**Pllp (Plasmolipin) in Rattus norvegicus**

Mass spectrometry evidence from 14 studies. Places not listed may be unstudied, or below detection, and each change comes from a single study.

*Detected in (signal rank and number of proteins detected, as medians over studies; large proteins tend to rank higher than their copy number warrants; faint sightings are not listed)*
  cerebral cortex [rank 440 of 3900 (1 study)]
  trigeminal ganglion [rank 750 of 4800 (1 study)]
  spinal cord [rank 800 of 4900 (3 studies, 620 to 870)]
  kidney tubules [rank 1600 of 5900 (1 study)]
  hippocampus [rank 1700 of 5600 (4 studies, 1100 to 3900)]
  neocortex [rank 1500 of 3300 (1 study)]
  glomerulus [rank 2600 of 6200 (1 study)]
  medial amygdala [rank 2300 of 4500 (1 study)]
  INS-1E cells [rank 3700 of 10000 (1 study)]
  brain [rank 2400 of 3700 (2 studies, 2100 to 2700)]

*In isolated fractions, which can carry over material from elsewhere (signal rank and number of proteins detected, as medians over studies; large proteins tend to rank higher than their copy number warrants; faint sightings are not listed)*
  INS-1E cells, membranes [rank 2400 of 9300 (1 study)]

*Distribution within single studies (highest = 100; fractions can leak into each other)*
  fractions of INS-1E cells: membranes 100, whole 48, nucleus 14

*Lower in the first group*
  right cerebral cortex of adult rats | MCAO with 7 days reperfusion vs sham | 1.6-fold (n=4)
  hippocampus of 8.5-month-old male rats | NHE6 knockout vs wild type | 1.4-fold (n=7)

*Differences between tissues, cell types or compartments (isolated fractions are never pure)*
  Rattus norvegicus INS-1E cells | nucleus vs total lysate | 3.6-fold lower (n=3)